Rattus norvegicus Xpo4 Exportin-4

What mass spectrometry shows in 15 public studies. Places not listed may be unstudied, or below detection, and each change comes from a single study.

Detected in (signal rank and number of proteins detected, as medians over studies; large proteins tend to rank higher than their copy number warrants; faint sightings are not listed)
  PC12 cells [rank 810 of 3900 (1 study)]
  heart primordium [rank 1200 of 7200 (1 study)]
  primitive heart tube [rank 1400 of 7100 (1 study)]
  spermatids [rank 1800 of 4200 (1 study)]
  spermatocytes [rank 2000 of 4300 (1 study)]
  prostate [rank 2100 of 3900 (1 study)]
  INS-1E cells [rank 3600 of 10000 (1 study)]
  Sertoli cells [rank 2600 of 4400 (1 study)]
  testis [rank 3500 of 5600 (1 study)]
  heart [rank 3900 of 6700 (1 study)]
  neurointermediate lobe of pituitary [rank 4200 of 7400 (2 studies, 3700 to 4800)]
  frontal cortex [rank 4100 of 6700 (1 study)]
  NR8383 cells [rank 3900 of 6000 (1 study)]
  cultured neuronal cells [rank 4100 of 6300 (1 study)]

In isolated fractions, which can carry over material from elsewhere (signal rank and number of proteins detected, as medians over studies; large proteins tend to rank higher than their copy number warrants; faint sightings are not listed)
  INS-1E cells, membranes [rank 2500 of 9300 (1 study)]

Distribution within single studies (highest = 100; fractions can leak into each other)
  fractions of INS-1E cells: membranes 100, whole 63, cytoplasm 51, nucleus 39

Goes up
  thapsigargin 200 nM (24 h) vs untreated, in rat INS-1E insulinoma cells: 2.1-fold (n=2)

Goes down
  7-day myotubes vs undifferentiated myoblasts, in membrane-enriched fraction of rat L6 myoblast cell line differentiated into myotubes: 1.3-fold (n=3)

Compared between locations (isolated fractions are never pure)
  cytoplasm vs total lysate, in Rattus norvegicus INS-1E cells: 1.5-fold lower (n=3)
  nucleus vs total lysate, in Rattus norvegicus INS-1E cells: 1.7-fold lower (n=3)

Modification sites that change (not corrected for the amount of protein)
  S518 phosphorylation (D3ZQI6): DNP vs untreated, in differentiated rat L6 myotubes: 2-fold lower (n=4)